## SM with a 18:0 acyl chain

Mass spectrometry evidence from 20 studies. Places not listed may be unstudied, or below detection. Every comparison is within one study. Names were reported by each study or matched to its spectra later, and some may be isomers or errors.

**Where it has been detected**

- blood plasma (Homo sapiens) [3 studies]
- breast cancer cell lines (Homo sapiens) [2 studies]
- kidney cancer cell lines (Homo sapiens) [2 studies]
- liver cancer cell lines (Homo sapiens) [2 studies]
- prostate cancer cell lines (Homo sapiens) [2 studies]
- stomach cancer cell lines (Homo sapiens) [2 studies]
- thyroid cancer cells (Homo sapiens) [2 studies]
- urinary tract cancer cells (Homo sapiens) [2 studies]
- feces (Homo sapiens) [2 studies]
- blood plasma (Rattus norvegicus) [2 studies]
- autonomic ganglia cancer cell lines (Homo sapiens) [1 study]
- biliary tract cancer cell lines (Homo sapiens) [1 study]
- bone cancer cell lines (Homo sapiens) [1 study]
- central nervous system cancer cell lines (Homo sapiens) [1 study]
- endometrium cancer cell lines (Homo sapiens) [1 study]
- haematopoietic and lymphoid cancer cell lines (Homo sapiens) [1 study]
- large intestine cancer cell lines (Homo sapiens) [1 study]
- lung cancer cell lines (Homo sapiens) [1 study]
- esophagus cancer cell lines (Homo sapiens) [1 study]
- ovary cancer cell lines (Homo sapiens) [1 study]
- pancreas cancer cell lines (Homo sapiens) [1 study]
- pleura cancer cell lines (Homo sapiens) [1 study]
- salivary gland cancer cell lines (Homo sapiens) [1 study]
- skin cancer cell lines (Homo sapiens) [1 study]
- soft tissue cancer cell lines (Homo sapiens) [1 study]
- upper aerodigestive tract cancer cell lines (Homo sapiens) [1 study]
- blood serum (Homo sapiens) [1 study]
- AML cell lines (Homo sapiens) [1 study]
- B-cell ALL cell lines (Homo sapiens) [1 study]
- B-cell lymphoma cell lines (Homo sapiens) [1 study]
- CML cell lines (Homo sapiens) [1 study]
- Ewing sarcoma cell lines (Homo sapiens) [1 study]
- T-cell ALL cell lines (Homo sapiens) [1 study]
- T-cell lymphoma cell lines (Homo sapiens) [1 study]
- bile duct cancer cell lines (Homo sapiens) [1 study]
- chondrosarcoma cell lines (Homo sapiens) [1 study]
- colorectal cancer cell lines (Homo sapiens) [1 study]
- endometrial cancer cell lines (Homo sapiens) [1 study]
- esophageal cancer cell lines (Homo sapiens) [1 study]
- giant cell tumor cells (Homo sapiens) [1 study]
- glioma cells (Homo sapiens) [1 study]
- other leukemia cell lines (Homo sapiens) [1 study]
- NSCLC cell lines (Homo sapiens) [1 study]
- small cell lung cancer cells (Homo sapiens) [1 study]
- Burkitt lymphoma cell lines (Homo sapiens) [1 study]
- diffuse large B-cell lymphoma cell lines (Homo sapiens) [1 study]
- Hodgkin lymphoma cell lines (Homo sapiens) [1 study]
- medulloblastoma cell lines (Homo sapiens) [1 study]
- melanoma cell lines (Homo sapiens) [1 study]
- mesothelioma cell lines (Homo sapiens) [1 study]
- multiple myeloma cells (Homo sapiens) [1 study]
- neuroblastoma cell lines (Homo sapiens) [1 study]
- osteosarcoma cell lines (Homo sapiens) [1 study]
- ovarian cancer cell lines (Homo sapiens) [1 study]
- pancreatic cancer cell lines (Homo sapiens) [1 study]
- soft tissue sarcoma cells (Homo sapiens) [1 study]
- upper aerodigestive cancer cells (Homo sapiens) [1 study]
- thyroid (Homo sapiens) [1 study]
- umbilical cord blood plasma (Homo sapiens) [1 study]
- vitreous humor (Homo sapiens) [1 study]
- liver (Mus musculus) [1 study]
- entorhinal cortex (Mus musculus) [1 study]
- primary visual cortex (Mus musculus) [1 study]
- blood plasma (Mus musculus) [1 study]
- blood serum (Rattus norvegicus) [1 study]
- hippocampus (Rattus norvegicus) [1 study]
- cortex (Rattus norvegicus) [1 study]
- hypothalamus (Rattus norvegicus) [1 study]
- gastrocnemius muscle (Rattus norvegicus) [1 study]
- skeletal muscle (vastus lateralis) (Rattus norvegicus) [1 study]
- heart (Rattus norvegicus) [1 study]
- kidney (Rattus norvegicus) [1 study]
- adrenal gland (Rattus norvegicus) [1 study]
- colon (Rattus norvegicus) [1 study]
- spleen (Rattus norvegicus) [1 study]
- ovary (Rattus norvegicus) [1 study]
- lung (Rattus norvegicus) [1 study]
- small intestine (Rattus norvegicus) [1 study]
- liver (Rattus norvegicus) [1 study]
- brown adipose tissue (Rattus norvegicus) [1 study]
- white adipose tissue (Rattus norvegicus) [1 study]
- vena cava (Rattus norvegicus) [1 study]
- feces (microbial community with Homo sapiens) [1 study]

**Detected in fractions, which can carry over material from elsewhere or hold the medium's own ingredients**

- endometrial mesenchymal stem cells, culture medium (Homo sapiens) [1 study]
- HT-29 cells, culture medium (Homo sapiens) [1 study]
- Caco-2 cells, culture medium (Homo sapiens) [1 study]
- culture medium (Homo sapiens) [1 study]

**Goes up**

- diet-induced obesity vs lean [blood plasma of male Wistar rats]: 2.7× (n=4)
- high-fat diet vs chow diet [cardiac puncture plasma of male C57BL/6J mice]: 2.4× (n=8)
- high-fat diet vs chow diet [portal vein plasma of male C57BL/6J mice]: 2.4× (n=8)
- diet-induced obesity vs lean [blood serum of male Wistar rats]: 2.6× (n=5)

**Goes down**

- Roux-en-Y gastric bypass vs diet-induced obesity without surgery [blood plasma of male Wistar rats]: 1.7× (n=4)